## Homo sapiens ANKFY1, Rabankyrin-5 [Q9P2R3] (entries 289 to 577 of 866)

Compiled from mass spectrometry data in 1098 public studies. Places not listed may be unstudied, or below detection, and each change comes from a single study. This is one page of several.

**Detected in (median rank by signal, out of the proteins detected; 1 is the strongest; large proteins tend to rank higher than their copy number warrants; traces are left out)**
* MelJuSo cells — #1700 of 5000 (2 studies, 1200 to 2200)
* HFE145 cells — #1200 of 2400 (1 study)
* H4 cells — #1800 of 5100 (1 study)
* HPNE cells — #1700 of 4900 (1 study)
* brain organoids (Homo sapiens with Oropouche virus) — #1800 of 5200 (1 study)
* dermal microvascular endothelial cells — #2000 of 6700 (2 studies, 1100 to 2900)
* intestine — #1300 of 2600 (1 study)
* parietal cortex — #1500 of 3700 (1 study)
* U-87 MG cells — #1800 of 5200 (4 studies, 1400 to 2900)
* HEK293T cells — #1800 of 5600 (40 studies, middle half 1600 to 2400)
* dermal fibroblasts — #1900 of 5700 (9 studies, middle half 1300 to 2100)
* AML cells — #1900 of 5800 (4 studies, 1500 to 2400)
* 293T cells — #1800 of 5400 (2 studies, 1700 to 1900)
* cerebral organoids — #2000 of 6500 (6 studies, 1500 to 2400)
* pericytes — #2000 of 6500 (1 study)
* SK-HEP-1 cells — #1500 of 3600 (1 study)
* dentate gyrus — #1800 of 4900 (1 study)
* OCI-AML5 cells — #1900 of 5900 (1 study)
* SNU-423 cells — #2100 of 6600 (1 study)
* fibroblasts (Homo sapiens with Human betaherpesvirus 5) — #2100 of 6900 (1 study)
* low-grade serous ovarian cancer cells — #1500 of 3400 (1 study)
* THP-1 cells (Homo sapiens with Mycobacterium marinum) — #1400 of 3100 (1 study)
* double-positive cells — #1900 of 5800 (1 study)
* LGG275 astrocytoma cells — #1900 of 5300 (1 study)
* occipital artery — #1700 of 4200 (1 study)
* Panc 10.05 cells — #1900 of 5500 (1 study)
* SW620 cells — #2100 of 6700 (4 studies, 1400 to 2900)
* T-ALL cells — #2200 of 7500 (1 study)
* CHLA-266 cells — #1300 of 2700 (1 study)
* Huh7 cells (Homo sapiens with SARS coronavirus) — #2100 of 6500 (1 study)
* appendix — #1200 of 2000 (1 study)
* iPSC-derived dopaminergic neurons — #2400 of 8800 (1 study)
* DKFZ-BT40 cells — #1900 of 5600 (1 study)
* aortic endothelial cells — #2000 of 6100 (2 studies, 2000 to 2100)
* low-density neutrophils — #1500 of 3200 (1 study)
* DU145 cells — #2000 of 6200 (2 studies, 1500 to 2500)
* NCI-H292 cells — #1200 of 2000 (1 study)
* pancreatic stellate cells — #1700 of 4200 (1 study)
* H441 cells — #2300 of 7700 (2 studies, 2200 to 2400)
* gingival fibroblasts (Homo sapiens with Human alphaherpesvirus 1) — #1900 of 5200 (1 study)
* temporal artery — #1700 of 4200 (1 study)
* Huh7 cells (Homo sapiens with MERS coronavirus) — #2200 of 6900 (1 study)
* thyroid gland — #1700 of 4100 (2 studies, 1600 to 1800)
* sperm — #1800 of 4500 (6 studies, 690 to 3000)
* embryonic stem cells — #2300 of 7200 (5 studies, 1100 to 4700)
* VCaP cells — #2100 of 6300 (2 studies, 1500 to 2700)
* monocyte-derived dendritic cells — #1200 of 2100 (1 study)
* colorectal cancer organoids — #2100 of 6200 (3 studies, 1500 to 2600)
* pelvis bone marrow — #2000 of 5500 (1 study)
* MO3.13 cells — #1500 of 3200 (1 study)
* colorectal tumor — #1700 of 4000 (3 studies, 1600 to 2800)
* platelets — #1500 of 3300 (4 studies, 1400 to 1800)
* cultured cancer cells — #2400 of 8300 (1 study)
* telencephalic organoids — #2100 of 5900 (1 study)
* ovarian carcinoma — #1800 of 4400 (1 study)
* lung microvascular endothelial cells — #1800 of 4600 (1 study)
* PC-3 cells — #2200 of 6400 (9 studies, middle half 1100 to 3800)
* PeTa cells — #1600 of 3700 (1 study)
* NCI-H1975 cells — #2000 of 5500 (2 studies, 2000 to 2100)
* tumor pericytes — #2000 of 5600 (1 study)
* bone marrow mesenchymal stromal cells — #1900 of 4800 (2 studies, 1600 to 2200)
* iPSC-derived cardiomyocytes — #2200 of 6200 (5 studies, 1500 to 3200)
* SH-SY5Y cells — #2400 of 7500 (12 studies, middle half 1900 to 2600)
* cardiac microtissue — #1600 of 3300 (1 study)
* conventional CD4+ T cells — #1500 of 3000 (1 study)
* induced pluripotent stem cells — #2400 of 7700 (14 studies, middle half 2100 to 2800)
* monocytes (Homo sapiens with Zika virus) — #1500 of 2800 (1 study)
* cortical plate — #1400 of 2600 (1 study)
* BT12 cells — #1300 of 2400 (1 study)
* neurons — #2100 of 5800 (1 study)
* D283 Med cells — #2700 of 9600 (1 study)
* pancreatic stroma — #1200 of 2000 (1 study)
* HFF-1 cells — #1900 of 4700 (4 studies, 1400 to 2800)
* KYSE-270 cells — #2500 of 8300 (1 study)
* MDA-MB-468 cells — #2200 of 6200 (4 studies, 670 to 2600)
* A673 cells — #2100 of 5900 (2 studies)
* Huh1 cells — #2100 of 5900 (2 studies, 1100 to 3100)
* SCaBER cells — #2000 of 5400 (1 study)
* Jurkat cells — #2200 of 6500 (15 studies, middle half 2000 to 2700)
* EA.hy926 cells — #2400 of 7900 (2 studies, 2200 to 2700)
* HMEC-1 cells — #1600 of 3300 (1 study)
* H1792 cells — #1500 of 2900 (1 study)
* SW48 cells — #1600 of 3400 (1 study)
* JeKo-1 cells — #2100 of 5500 (1 study)
* MCF10A cells — #2200 of 6300 (7 studies, 790 to 3800)
* HaCaT cells — #2300 of 7100 (4 studies, 1400 to 3000)
* colon mucosa — #1700 of 3700 (4 studies, 1500 to 1800)
* placenta — #1400 of 2500 (1 study)
* AC16 cells (Homo sapiens with Severe acute respiratory syndrome coronavirus 2) — #1800 of 4400 (1 study)
* keratinocytes — #1800 of 4200 (5 studies, 1400 to 2700)
* SW1710 cells — #1400 of 2500 (1 study)
* T-REx-293 cells — #2400 of 7100 (2 studies, 2000 to 2800)
* visceral adipose tissue — #1400 of 2400 (2 studies)
* iPSC-derived podocytes — #1600 of 3400 (1 study)
* GAMG cells — #2300 of 7000 (2 studies, 2100 to 2600)
* MAST109 cells — #2600 of 8700 (1 study)
* DAOY cells — #2200 of 5900 (2 studies, 2100 to 2300)
* QH cells — #1700 of 3500 (1 study)
* A375 cells — #2200 of 6000 (12 studies, middle half 2000 to 2800)
* NCI-H1650 cells — #1600 of 3300 (1 study)
* MCF-7 cells — #2300 of 6400 (21 studies, middle half 1600 to 2900)
* Purkinje cells — #1600 of 3400 (1 study)
* iPSC-derived cardiac cells — #2300 of 6800 (1 study)
* cardiac fibroblasts — #1400 of 2400 (1 study)
* pelvis — #2100 of 5400 (1 study)
* regulatory T cells — #1600 of 3100 (1 study)
* placental villi — #1600 of 3200 (1 study)
* pericytes (Homo sapiens with Human immunodeficiency virus 1 with Severe acute respiratory syndrome coronavirus 2) — #2300 of 6500 (1 study)
* HEK293 cells — #2200 of 6200 (42 studies, middle half 1900 to 2800)
* Mast97 cells — #2700 of 8700 (1 study)
* bronchial epithelial cells (Homo sapiens with Severe acute respiratory syndrome-related coronavirus) — #2100 of 5400 (1 study)
* HBEC3-KT cells — #1900 of 4600 (1 study)
* A2780 cells — #2500 of 7300 (3 studies, 1800 to 3400)
* OCI-AML2 cells — #2100 of 5200 (2 studies, 1800 to 2300)
* prostate tumor orthograft (Homo sapiens with Mus musculus) — #1600 of 3000 (1 study)
* stem cell-derived cardiomyocyte aggregates — #1800 of 4000 (1 study)
* cancer cell lines — #2400 of 6900 (2 studies, 2300 to 2500)
* SW480 and SW620 cells — #1700 of 3700 (1 study)
* U937 cells — #2300 of 6100 (4 studies, 1900 to 2800)
* CD3+ T cells — #1600 of 3100 (1 study)
* bronchial epithelial cells (Homo sapiens with Severe acute respiratory syndrome coronavirus 2) — #2100 of 5400 (1 study)
* A549-ACE2 cells (Homo sapiens with Severe acute respiratory syndrome-related coronavirus) — #2200 of 5700 (1 study)
* Huh7 cells (Homo sapiens with Severe acute respiratory syndrome coronavirus 2) — #2200 of 5900 (2 studies, 2100 to 2400)
* ML-2 cells — #2200 of 5800 (1 study)
* nasal epithelium ALI culture (Homo sapiens with Severe acute respiratory syndrome coronavirus 2) — #1900 of 4300 (1 study)
* VL-17A cells — #2300 of 6100 (1 study)
* pericytes (Homo sapiens with Severe acute respiratory syndrome coronavirus 2) — #2400 of 6500 (1 study)
* MM.1S cells — #2200 of 5600 (8 studies, middle half 1900 to 2400)
* CHME3 cells — #1800 of 3800 (1 study)
* Huh7 xenograft tumor (Homo sapiens with Mus musculus) — #1900 of 4400 (1 study)
* neutrophils — #1600 of 3100 (4 studies, 1200 to 2000)
* articular chondrocytes — #2500 of 7200 (1 study)
* N/TERT keratinocytes — #2000 of 4700 (1 study)
* peripheral blood leukemia cells — #2200 of 5600 (3 studies, 2100 to 2700)
* HCT116 cells — #2300 of 6000 (25 studies, middle half 1800 to 2700)
* adipose-derived stem cells — #1600 of 3100 (1 study)
* aortic valve — #1800 of 3800 (1 study)
* sonicate fluid — #1600 of 2700 (1 study)
* BT40 cells — #2000 of 4600 (1 study)
* bronchoalveolar lavage fluid — #2000 of 4600 (1 study)
* frontal cortex — #1800 of 3700 (3 studies, 670 to 1800)
* MV4-11 cells — #2400 of 6700 (5 studies, 1800 to 3300)
* placental villi (Homo sapiens with Zika virus) — #1700 of 3200 (1 study)
* H4 neuroglioma cells — #1800 of 3500 (1 study)
* SU.86.86 cells — #2700 of 7900 (1 study)
* colon — #2000 of 4400 (7 studies, 1400 to 2600)
* ventricular zone — #1500 of 2600 (1 study)
* THP-1 cells — #2200 of 5500 (14 studies, middle half 2000 to 2500)
* HPDE cells — #1500 of 2500 (1 study)
* adipocytes — #1800 of 3700 (2 studies, 830 to 2800)
* RPE1 cells — #2000 of 4600 (3 studies, 1500 to 2600)
* monocytes — #1600 of 3000 (3 studies)
* thymus — #1700 of 3100 (1 study)
* lung tumor — #2100 of 4700 (5 studies, 530 to 3000)
* colon organoids — #2200 of 5400 (2 studies, 720 to 3700)
* MDA-MB-231 cells — #2200 of 5300 (26 studies, middle half 1500 to 2600)
* nasal epithelium ALI culture — #2000 of 4300 (1 study)
* HEK293A cells — #2000 of 4400 (1 study)
* heart left ventricle — #2500 of 6800 (2 studies, 1900 to 3100)
* astrocytes (Homo sapiens with Human immunodeficiency virus 1 with Severe acute respiratory syndrome coronavirus 2) — #2300 of 5600 (1 study)
* BxPC-3 cells — #1500 of 2400 (1 study)
* KCNR cells — #2800 of 8700 (1 study)
* teratoma — #1800 of 3400 (1 study)
* MNT-1 cells — #2300 of 5800 (2 studies, 1900 to 2700)
* iPSC-derived midbrain dopaminergic neurons — #2500 of 6800 (2 studies, 2200 to 2900)
* liver metastasis — #2600 of 7000 (1 study)
* skin tumor — #2500 of 6500 (1 study)
* kidney tubules — #2200 of 5000 (1 study)
* SEM cells — #2800 of 8100 (1 study)
* RPTEC/TERT1 cells — #1800 of 3300 (2 studies)
* Capan-2 cells — #1900 of 3700 (2 studies, 1400 to 2300)
* endometrium — #2000 of 4000 (1 study)
* 451Lu cells — #2000 of 4000 (1 study)
* SK-MEL-239 cells — #2100 of 4700 (1 study)
* astrocytes (Homo sapiens with Severe acute respiratory syndrome coronavirus 2) — #2300 of 5600 (1 study)
* patient-derived tumoroids — #2500 of 6600 (1 study)
* skull — #2000 of 4200 (2 studies, 1500 to 2600)
* pancreatic islets — #2100 of 4700 (3 studies, 1900 to 2400)
* gastric cancer cell lines — #2700 of 7500 (1 study)
* left ventricle myocardium — #1600 of 2700 (1 study)
* hepatocytes — #2000 of 4100 (7 studies, 1700 to 2700)
* liver sinusoidal endothelial cells — #2600 of 6800 (1 study)
* TT cells — #2800 of 8100 (1 study)
* thoracic aorta — #2600 of 6800 (1 study)
* HK-2 cells (Homo sapiens with Severe acute respiratory syndrome coronavirus 2) — #2100 of 4300 (1 study)
* granulosa cells — #2200 of 4600 (3 studies, 1600 to 2300)
* T cells — #2100 of 4200 (2 studies, 1700 to 2400)
* pancreatic cancer cells — #2700 of 7000 (2 studies, 2400 to 3000)
* LM3 cells — #2300 of 5300 (1 study)
* SIG-M5 cells — #2400 of 5800 (1 study)
* meningioma — #1500 of 2100 (1 study)
* exocrine pancreas parenchyma — #1600 of 2500 (1 study)
* skeletal muscle — #2200 of 4900 (2 studies, 1900 to 2600)
* coronary artery smooth muscle cells — #1900 of 3600 (2 studies, 1900 to 2000)
* astrocytes — #2000 of 4000 (3 studies, 1400 to 2100)
* vertebra — #2400 of 5700 (1 study)
* HT-1080 cells — #2600 of 6600 (4 studies, 1800 to 2900)
* OCI-AML3 cells — #2100 of 4300 (3 studies, 1700 to 2100)
* AsPC-1 cells — #2400 of 5300 (2 studies, 2300 to 2500)
* pluripotent stem cells — #2400 of 5600 (1 study)
* C-28/I2 cells — #2000 of 3800 (1 study)
* MOLT-4 cells — #2400 of 5600 (2 studies, 1800 to 3100)
* temporal lobe — #2000 of 3800 (1 study)
* IMR-32 cells — #1800 of 3200 (1 study)
* jejunal enteroids — #2700 of 6700 (1 study)
* myocardium — #2500 of 6000 (1 study)
* brainstem organoids — #1800 of 3000 (1 study)
* infrarenal aorta — #1600 of 2300 (1 study)
* aortic smooth muscle cells — #2400 of 5300 (1 study)
* cultured adipocytes — #2500 of 6000 (1 study)
* KARPAS-45 cells — #1900 of 3400 (1 study)
* THP-1 macrophages — #2400 of 5200 (6 studies, 1400 to 3500)
* bone marrow mesenchymal progenitor cells — #1900 of 3500 (1 study)
* RD cells — #2900 of 7700 (2 studies, 2600 to 3200)
* neuroepithelial stem cells — #1900 of 3200 (1 study)
* 22Rv1 cells — #2600 of 6000 (5 studies, 1600 to 3700)
* OV81.2 cells — #2800 of 7200 (1 study)
* DLD-1 cells — #2300 of 4600 (7 studies, 1700 to 3000)
* kidney organoids — #2100 of 3800 (2 studies, 1800 to 2300)
* Calu-3 cells (Homo sapiens with Severe acute respiratory syndrome coronavirus 2) — #2900 of 7400 (4 studies, 2100 to 3100)
* AC16 cells — #2700 of 6500 (2 studies, 2500 to 2900)
* MFM223 and MDA-MB-231 cells — #2800 of 6900 (1 study)
* SK-N-SH cells (Homo sapiens with Japanese encephalitis virus) — #1900 of 3200 (1 study)
* U2OS cells — #2800 of 7000 (10 studies, middle half 2200 to 3300)
* colon submucosa/wall — #1800 of 3000 (1 study)
* cytotrophoblast progenitor cells — #1800 of 2900 (1 study)
* Kasumi-1 cells — #2200 of 4500 (3 studies, 1900 to 3400)
* pancreatic β-like cell spheroids — #1600 of 2400 (1 study)
* left ventricle — #2500 of 5600 (4 studies, 900 to 3000)
* peripheral blood leukocytes — #2100 of 4100 (1 study)
* A431 cells — #3000 of 7900 (3 studies, 2800 to 3300)
* anus — #1700 of 2600 (1 study)
* NCI-H23 cells — #2600 of 6100 (2 studies, 2200 to 3000)
* Hs 766T cells — #1800 of 2700 (1 study)
* metastatic pancreatic ductal adenocarcinoma tumor — #2800 of 7000 (1 study)
* colon goblet cells — #2800 of 6800 (1 study)
* hepatic stellate cells — #2700 of 6400 (1 study)
* ileum — #2000 of 3500 (1 study)
* trophoblast stem cells — #2500 of 5200 (2 studies, 2200 to 2700)
* HepaRG cells — #1700 of 2400 (1 study)
* WPMY-1 cells — #1900 of 3100 (1 study)
* peripheral blood AML blasts — #2500 of 5500 (1 study)
* exocrine pancreas — #2600 of 5800 (2 studies, 2000 to 3200)
* proximal tubular epithelial cells — #2700 of 6400 (1 study)
* NCI-H838 cells — #1900 of 3100 (1 study)
* H1944 cells — #1800 of 2700 (1 study)
* induced hepatocytes — #2600 of 5900 (1 study)
* HL-60 cells — #2600 of 5700 (3 studies, 2300 to 3100)
* C3A cells — #2000 of 3400 (1 study)
* diffuse intrinsic pontine glioma cells — #2000 of 3300 (1 study)
* MUTZ-3 cells — #2200 of 4200 (1 study)
* olfactory mucosa — #2000 of 3300 (1 study)
* jejunal mucosa — #2800 of 6400 (1 study)
* glioblastoma primary cells — #2000 of 3200 (1 study)
* KGN cells — #2200 of 4100 (3 studies, 1500 to 2600)
* colorectal adenoma — #2500 of 5200 (2 studies, 1800 to 3200)
* EGI-1 cells — #2700 of 5800 (1 study)
* MOLM-13 cells — #2700 of 5800 (3 studies, 2400 to 3100)
* LUHMES cells — #2400 of 4700 (2 studies, 2300 to 2500)
* EOL-1 cells — #2700 of 5900 (1 study)
* cardiac organoids — #2600 of 5200 (2 studies, 2400 to 2700)
* cartilage chondrocytes — #2000 of 3100 (1 study)
* oral squamous cell carcinoma — #2400 of 4600 (1 study)
* umbilical vein endothelial cells — #2700 of 5900 (3 studies, 720 to 3400)
* myotubes — #2100 of 3500 (2 studies, 1400 to 2800)
* primary hepatocytes — #2600 of 5400 (2 studies, 2500 to 2800)
* hepatocyte spheroids — #2100 of 3400 (2 studies, 2000 to 2100)
* MEG-01 cells — #3100 of 7300 (2 studies, 2000 to 4200)
* tear fluid — #2000 of 3100 (3 studies, 1300 to 2100)
* low-grade serous ovarian carcinoma cell lines — #2700 of 5500 (1 study)
* skin mast cells — #1900 of 2900 (1 study)
* KM12C cells — #3000 of 6800 (1 study)
* pancreatic tumor epithelium — #2000 of 3200 (1 study)
* SK-N-SH cells — #2100 of 3300 (1 study)
* SUM159PT cells — #2700 of 5600 (5 studies, 670 to 3800)
* dermal lymphatic endothelial cells — #2500 of 4600 (1 study)
* SK-N-SH cells (Homo sapiens with West Nile virus) — #2100 of 3200 (1 study)
* honeycomb cyst airway — #2200 of 3500 (1 study)
* HT-29 cells — #3200 of 7500 (5 studies, 970 to 3300)
* SK-MEL-147 cells — #3300 of 8000 (1 study)
* SK-N-SH cells (Homo sapiens with Severe acute respiratory syndrome coronavirus 2) — #2500 of 4600 (1 study)
* SET-2 cells — #2800 of 5900 (1 study)
* subcutaneous adipose tissue — #2300 of 3900 (3 studies, 1400 to 2300)
* Mono-Mac-6 cells — #2900 of 6000 (1 study)
* testis — #2800 of 5700 (1 study)
* OVCAR-3 cells — #3500 of 8700 (2 studies, 3200 to 3700)
* HFF-1 cells (Homo sapiens with Monkeypox virus) — #2000 of 3000 (1 study)
* SW480 cells — #3100 of 6900 (7 studies, 1600 to 4000)
* adipose tissue mast cells — #2000 of 3000 (1 study)